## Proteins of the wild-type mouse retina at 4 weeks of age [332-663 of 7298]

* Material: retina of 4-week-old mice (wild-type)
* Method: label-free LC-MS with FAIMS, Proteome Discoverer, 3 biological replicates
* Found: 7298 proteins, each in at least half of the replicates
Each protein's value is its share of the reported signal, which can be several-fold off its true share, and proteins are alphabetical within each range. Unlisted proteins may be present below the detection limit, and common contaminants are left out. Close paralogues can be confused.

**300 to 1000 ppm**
gene	protein name
Aak1	AP2-associated protein kinase 1
Acot7	Cytosolic acyl coenzyme A thioester hydrolase
Acsl1	Long-chain-fatty-acid--CoA ligase 1
Actr1a	Alpha-centractin
Adh5	Alcohol dehydrogenase class-3
Ago2	Protein argonaute-2
Akr1b1	Aldo-keto reductase family 1 member B1
Anxa6	Annexin A6
Appl1	DCC-interacting protein 13-alpha
Arcn1	Coatomer subunit delta
Ass1	Argininosuccinate synthase
Atp6v1c1	V-type proton ATPase subunit C 1
Blmh	Bleomycin hydrolase
C2cd2l	Phospholipid transfer protein C2CD2L
Cadm2	Cell adhesion molecule 2
Ccar2	Cell cycle and apoptosis regulator protein 2
Cfl1	Cofilin-1
Ckap4	Cytoskeleton-associated protein 4
Clasp2	CLIP-associating protein 2
Cnga1	Cyclic nucleotide-gated channel alpha-1
Cnot1	CCR4-NOT transcription complex subunit 1
Copb2	Coatomer subunit beta'
Coro1c	Coronin-1C
Cotl1	Coactosin-like protein
Crybb1	Beta-crystallin B1
Ctbp2	C-terminal-binding protein 2
Ctnnb1	Catenin beta-1
Cul4a	Cullin-4A
Ddx17	Probable ATP-dependent RNA helicase DDX17
Ddx3y	ATP-dependent RNA helicase DDX3Y
Ddx46	Probable ATP-dependent RNA helicase DDX46
Dlg2	Disks large homolog 2
Dlg4	Disks large homolog 4
Dlst	Dihydrolipoyllysine-residue succinyltransferase component of 2-oxoglutarate dehydrogenase complex, mitochondrial
Dnajc6	Auxilin
Dpp3	Dipeptidyl peptidase 3
Eea1	Early endosome antigen 1
Eif3l	Eukaryotic translation initiation factor 3 subunit L
Gbe1	1,4-alpha-glucan-branching enzyme
Gmps	GMP synthase [glutamine-hydrolyzing]
Gnb3	Guanine nucleotide-binding protein G(I)/G(S)/G(T) subunit beta-3
Gpm6b	Neuronal membrane glycoprotein M6-b
Gstm1	Glutathione S-transferase Mu 1
Gucy1b1	Guanylate cyclase soluble subunit beta-1
Hacd3	Very-long-chain (3R)-3-hydroxyacyl-CoA dehydratase 3
Hcfc1	Host cell factor 1
Hectd1	E3 ubiquitin-protein ligase HECTD1
Hnrnph1	Heterogeneous nuclear ribonucleoprotein H
Iars1	Isoleucine--tRNA ligase, cytoplasmic
Iars2	Isoleucine--tRNA ligase, mitochondrial
Idh3a	Isocitrate dehydrogenase [NAD] subunit alpha, mitochondrial
Impa1	Inositol monophosphatase 1
Impdh2	Inosine-5'-monophosphate dehydrogenase 2
Impg1	Interphotoreceptor matrix proteoglycan 1
Ipo7	Importin-7
Itsn1	Intersectin-1
Kars1	Lysine--tRNA ligase
Kcnb1	Potassium voltage-gated channel subfamily B member 1
Khsrp	Far upstream element-binding protein 2
Kif5c	Kinesin heavy chain isoform 5C
Lrp1	Prolow-density lipoprotein receptor-related protein 1
Mars1	Methionine--tRNA ligase, cytoplasmic
Mgarp	Protein MGARP
Mtco2	Cytochrome c oxidase subunit 2
Myh14	Myosin-14
Nars1	Asparagine--tRNA ligase, cytoplasmic
Nckap1	Nck-associated protein 1
Ndufa9	NADH dehydrogenase [ubiquinone] 1 alpha subcomplex subunit 9, mitochondrial
Ndufs2	NADH dehydrogenase [ubiquinone] iron-sulfur protein 2, mitochondrial
Opn1sw	Short-wave-sensitive opsin 1
Pacsin2	Protein kinase C and casein kinase substrate in neurons protein 2
Pak2	Serine/threonine-protein kinase PAK 2
Pals1	Protein PALS1
Pdc	Phosducin
Pde6c	Cone cGMP-specific 3',5'-cyclic phosphodiesterase subunit alpha'
Pdha1	Pyruvate dehydrogenase E1 component subunit alpha, somatic form, mitochondrial
Pdia4	Protein disulfide-isomerase A4
Pi4ka	Phosphatidylinositol 4-kinase alpha
Ppfia3	Liprin-alpha-3
Prdx6	Peroxiredoxin-6
Prkaca	cAMP-dependent protein kinase catalytic subunit alpha
Psmb5	Proteasome subunit beta type-5
Psmc1	26S proteasome regulatory subunit 4
Ptpn11	Tyrosine-protein phosphatase non-receptor type 11
Qars1	Glutamine--tRNA ligase
Rab7a	Ras-related protein Rab-7a
Rars1	Arginine--tRNA ligase, cytoplasmic
Rhot1	Mitochondrial Rho GTPase 1
Rnpep	Aminopeptidase B
Rph3a	Rabphilin-3A
Rpl15	Large ribosomal subunit protein eL15
Rpl3	Large ribosomal subunit protein uL3
Rpl4	Large ribosomal subunit protein uL4
Rpl5	Large ribosomal subunit protein uL18
Rpn1	Dolichyl-diphosphooligosaccharide--protein glycosyltransferase subunit 1
Rufy3	Protein RUFY3
Sae1	SUMO-activating enzyme subunit 1
Sart3	Spliceosome associated factor 3, U4/U6 recycling protein
Sec23a	Protein transport protein Sec23A
Septin11	Septin-11
Sf3b1	Splicing factor 3B subunit 1
Slc17a7	Vesicular glutamate transporter 1
Slc25a11	Mitochondrial 2-oxoglutarate/malate carrier protein
Slc25a22	Mitochondrial glutamate carrier 1
Slc3a2	Amino acid transporter heavy chain SLC3A2
Slc6a1	Sodium- and chloride-dependent GABA transporter 1
Smarcc2	SWI/SNF complex subunit SMARCC2
Snap25	Synaptosomal-associated protein 25
Snd1	Staphylococcal nuclease domain-containing protein 1
Stip1	Stress-induced-phosphoprotein 1
Tnpo1	Transportin-1
Tnr	Tenascin-R
Tomm70	Mitochondrial import receptor subunit TOM70
Tufm	Elongation factor Tu, mitochondrial
Ubr4	E3 ubiquitin-protein ligase UBR4
Ufl1	E3 UFM1-protein ligase 1
Uggt1	UDP-glucose:glycoprotein glucosyltransferase 1
Urod	Uroporphyrinogen decarboxylase
Usp7	Ubiquitin carboxyl-terminal hydrolase 7
Vat1l	Synaptic vesicle membrane protein VAT-1 homolog-like
Wdr19	WD repeat-containing protein 19
Wdr7	WD repeat-containing protein 7
Yars1	Tyrosine--tRNA ligase, cytoplasmic
Ywhag	14-3-3 protein gamma

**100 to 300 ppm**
gene	protein name
Acad9	Complex I assembly factor ACAD9, mitochondrial
Acadvl	Very long-chain specific acyl-CoA dehydrogenase, mitochondrial
Acsl3	Fatty acid CoA ligase Acsl3
Actbl2	Beta-actin-like protein 2
Actn1	Alpha-actinin-1
Actr3	Actin-related protein 3
Afg3l2	Mitochondrial inner membrane m-AAA protease component AFG3L2
Akr1a1	Aldo-keto reductase family 1 member A1
Akr1e2	1,5-anhydro-D-fructose reductase
Aldh1l1	Cytosolic 10-formyltetrahydrofolate dehydrogenase
Alg2	Alpha-1,3/1,6-mannosyltransferase ALG2
Ank3	Ankyrin-3
Anxa5	Annexin A5
Ap1g1	AP-1 complex subunit gamma-1
Apeh	Acylamino-acid-releasing enzyme
Apex1	DNA repair nuclease/redox regulator APEX1
Arfgef2	Brefeldin A-inhibited guanine nucleotide-exchange protein 2
Arhgap1	Rho GTPase-activating protein 1
Arl3	ADP-ribosylation factor-like protein 3
Arpc1a	Actin-related protein 2/3 complex subunit 1A
Atp2b2	Plasma membrane calcium-transporting ATPase 2
Atp6v1e1	V-type proton ATPase subunit E 1
Auh	Methylglutaconyl-CoA hydratase, mitochondrial
Bbs1	BBSome complex member BBS1
Bbs2	BBSome complex member BBS2
Bpnt1	3'(2'),5'-bisphosphate nucleotidase 1
Bsn	Protein bassoon
Camk2b	Calcium/calmodulin-dependent protein kinase type II subunit beta
Camkv	CaM kinase-like vesicle-associated protein
Cars1	Cysteine--tRNA ligase, cytoplasmic
Cbr1	Carbonyl reductase [NADPH] 1
Ccar1	Cell division cycle and apoptosis regulator protein 1
Ccdc88a	Girdin
Cdc42bpb	Serine/threonine-protein kinase MRCK beta
Cds2	Phosphatidate cytidylyltransferase 2
Clasp1	CLIP-associating protein 1
Cmtr1	Cap-specific mRNA (nucleoside-2'-O-)-methyltransferase 1
Copg1	Coatomer subunit gamma-1
Copg2	Coatomer subunit gamma-2
Cox4i1	Cytochrome c oxidase subunit 4 isoform 1, mitochondrial
Cpt1a	Carnitine O-palmitoyltransferase 1, liver isoform
Cpt2	Carnitine O-palmitoyltransferase 2, mitochondrial
Crygs	Gamma-crystallin S
Csnk2a1	Casein kinase II subunit alpha
Ctc1	CST complex subunit CTC1
Ctnna1	Catenin alpha-1
Cttn	Src substrate cortactin
Cul1	Cullin-1
Cycs	Cytochrome c, somatic
Dcps	m7GpppX diphosphatase
Ddah1	N(G),N(G)-dimethylarginine dimethylaminohydrolase 1
Ddx19a	ATP-dependent RNA helicase DDX19A
Ddx42	ATP-dependent RNA helicase DDX42
Dgke	Diacylglycerol kinase epsilon
Dido1	Death-inducer obliterator 1
Dnaja2	DnaJ homolog subfamily A member 2
Dst	Dystonin
Dstn	Destrin
Dync1i2	Cytoplasmic dynein 1 intermediate chain 2
Dync2h1	Cytoplasmic dynein 2 heavy chain 1
Eif2s1	Eukaryotic translation initiation factor 2 subunit 1
Eif2s3x	Eukaryotic translation initiation factor 2 subunit 3, X-linked
Eif3b	Eukaryotic translation initiation factor 3 subunit B
Eif4a1	Eukaryotic initiation factor 4A-I
Eif4g2	Eukaryotic translation initiation factor 4 gamma 2
Eif4g3	Eukaryotic translation initiation factor 4 gamma 3
Epm2aip1	EPM2A-interacting protein 1
Esd	S-formylglutathione hydrolase
Farsa	Phenylalanine--tRNA ligase alpha subunit
Fh	Fumarate hydratase, mitochondrial
Fry	Protein furry homolog
Ggt7	Glutathione hydrolase 7
Gnb5	Guanine nucleotide-binding protein subunit beta-5
Gps1	COP9 signalosome complex subunit 1
Gspt1	Eukaryotic peptide chain release factor GTP-binding subunit ERF3A
Gsr	Glutathione reductase, mitochondrial
Gtpbp1	GTP-binding protein 1
Gucy1a1	Guanylate cyclase soluble subunit alpha-1
Guk1	Guanylate kinase
H2bc3	Histone H2B type 1-B
Hadhb	Trifunctional enzyme subunit beta, mitochondrial
Hdac1	Histone deacetylase 1
Hdlbp	Vigilin
Hgs	Hepatocyte growth factor-regulated tyrosine kinase substrate
Hmgb1	High mobility group protein B1
Hnrnpa3	Heterogeneous nuclear ribonucleoprotein A3
Hnrnpll	Heterogeneous nuclear ribonucleoprotein L-like
Hnrnpul2	Heterogeneous nuclear ribonucleoprotein U-like protein 2
Hp1bp3	Heterochromatin protein 1-binding protein 3
Ide	Insulin-degrading enzyme
Idh3g	Isocitrate dehydrogenase [NAD] subunit gamma 1, mitochondrial
Ilf3	Interleukin enhancer-binding factor 3
Impg2	Interphotoreceptor matrix proteoglycan 2
Kif1a	Kinesin-like protein KIF1A
Kif21a	Kinesin-like protein KIF21A
Kif2a	Kinesin-like protein KIF2A
Kifbp	KIF-binding protein
Lars1	Leucine--tRNA ligase, cytoplasmic
Lman1	Protein ERGIC-53
Lonp1	Lon protease homolog, mitochondrial
Lrba	Lipopolysaccharide-responsive and beige-like anchor protein
Man2c1	Alpha-mannosidase 2C1
Map2k1	Dual specificity mitogen-activated protein kinase kinase 1
Mapk1	Mitogen-activated protein kinase 1
Mapre3	Microtubule-associated protein RP/EB family member 3
Me2	NAD-dependent malic enzyme, mitochondrial
Mia3	Transport and Golgi organization protein 1 homolog
Mta2	Metastasis-associated protein MTA2
Mtmr9	Myotubularin-related protein 9
Mtor	Serine/threonine-protein kinase mTOR
Myo18a	Unconventional myosin-XVIIIa
Naa15	N-alpha-acetyltransferase 15, NatA auxiliary subunit
Nbea	Neurobeachin
Ndufa10	NADH dehydrogenase [ubiquinone] 1 alpha subcomplex subunit 10, mitochondrial
Ndufa4	Cytochrome c oxidase subunit NDUFA4
Nfasc	Neurofascin
Nme1	Nucleoside diphosphate kinase A
Nptn	Neuroplastin
Oat	Ornithine aminotransferase, mitochondrial
Ogt	UDP-N-acetylglucosamine--peptide N-acetylglucosaminyltransferase 110 kDa subunit
Oplah	5-oxoprolinase
Opn1mw	Medium-wave-sensitive opsin 1
Oxr1	Oxidation resistance protein 1
Pa2g4	Proliferation-associated protein 2G4
Pacs1	Phosphofurin acidic cluster sorting protein 1
Pacsin1	Protein kinase C and casein kinase substrate in neurons protein 1
Pafah1b1	Platelet-activating factor acetylhydrolase IB subunit beta
Pank4	4'-phosphopantetheine phosphatase
Pc	Pyruvate carboxylase, mitochondrial
Pcbp3	Poly(rC)-binding protein 3
Pdhb	Pyruvate dehydrogenase E1 component subunit beta, mitochondrial
Pdxk	Pyridoxal kinase
Pfkfb2	6-phosphofructo-2-kinase/fructose-2,6-bisphosphatase 2
Pgm2	Phosphopentomutase
Phb2	Prohibitin-2
Pitpna	Phosphatidylinositol transfer protein alpha isoform
Por	NADPH--cytochrome P450 reductase
Ppa1	Inorganic pyrophosphatase
Ppid	Peptidyl-prolyl cis-trans isomerase D
Ppme1	Protein phosphatase methylesterase 1
Ppp1cb	Serine/threonine-protein phosphatase PP1-beta catalytic subunit
Ppp1r7	Protein phosphatase 1 regulatory subunit 7
Ppp2ca	Serine/threonine-protein phosphatase 2A catalytic subunit alpha isoform
Ppp3ca	Protein phosphatase 3 catalytic subunit alpha
Prkar1a	cAMP-dependent protein kinase type I-alpha regulatory subunit
Prkar2a	cAMP-dependent protein kinase type II-alpha regulatory subunit
Psma1	Proteasome subunit alpha type-1
Psma6	Proteasome subunit alpha type-6
Psmc2	26S proteasome regulatory subunit 7
Psmc4	26S proteasome regulatory subunit 6B
Pspc1	Paraspeckle component 1
Pura	Transcriptional activator protein Pur-alpha
Rab10	Ras-related protein Rab-10
Rab2a	Ras-related protein Rab-2A
Rac1	Ras-related C3 botulinum toxin substrate 1
Ralgapb	Ral GTPase-activating protein subunit beta
Ranbp3	Ran-binding protein 3
Rcvrn	Recoverin
Rhoa	Transforming protein RhoA
Rhot2	Mitochondrial Rho GTPase 2
RO60	RNA-binding protein Ro60
Rpl6	Large ribosomal subunit protein eL6
Rpl7	Large ribosomal subunit protein uL30
Rpn2	Dolichyl-diphosphooligosaccharide--protein glycosyltransferase subunit 2
Rps25	Small ribosomal subunit protein eS25
Rps3	Small ribosomal subunit protein uS3
Rps4x	Small ribosomal subunit protein eS4
Rps6ka3	Ribosomal protein S6 kinase alpha-3
Rps9	Small ribosomal subunit protein uS4
Rptor	Regulatory-associated protein of mTOR
Samm50	Sorting and assembly machinery component 50 homolog
Sarm1	NAD(+) hydrolase SARM1
Scamp5	Secretory carrier-associated membrane protein 5
Scrn1	Secernin-1
Sec23ip	SEC23-interacting protein
Selenbp1	Methanethiol oxidase
Septin5	Septin-5
Septin8	Septin-8
Sf3a1	Splicing factor 3A subunit 1
Sfxn3	Sideroflexin-3
Sh3gl2	Endophilin-A1
Slc16a1	Monocarboxylate transporter 1
Smchd1	Structural maintenance of chromosomes flexible hinge domain-containing protein 1
Snrnp200	U5 small nuclear ribonucleoprotein 200 kDa helicase
Sod2	Superoxide dismutase [Mn], mitochondrial
Sptb	Spectrin beta chain, erythrocytic
Srrt	Serrate RNA effector molecule homolog
Ssb	Lupus La protein homolog
Suclg1	Succinate--CoA ligase [ADP/GDP-forming] subunit alpha, mitochondrial
Tardbp	TAR DNA-binding protein 43
Tbcb	Tubulin-folding cofactor B
Tcerg1	Transcription elongation regulator 1
Tdrd7	Tudor domain-containing protein 7
Tecr	Very-long-chain enoyl-CoA reductase
Tln1	Talin-1
Tnfaip3	Tumor necrosis factor alpha-induced protein 3
Tpp2	Tripeptidyl-peptidase 2
Tpr	Nucleoprotein TPR
Ttll12	Tubulin--tyrosine ligase-like protein 12
Unc45a	Protein unc-45 homolog A
Upf1	Regulator of nonsense transcripts 1
Uvrag	UV radiation resistance-associated protein
Vapa	Vesicle-associated membrane protein-associated protein A
Vcl	Vinculin
Vdac3	Non-selective voltage-gated ion channel VDAC3
Wars1	Tryptophan--tRNA ligase, cytoplasmic
Xpnpep1	Xaa-Pro aminopeptidase 1
Xpo5	Exportin-5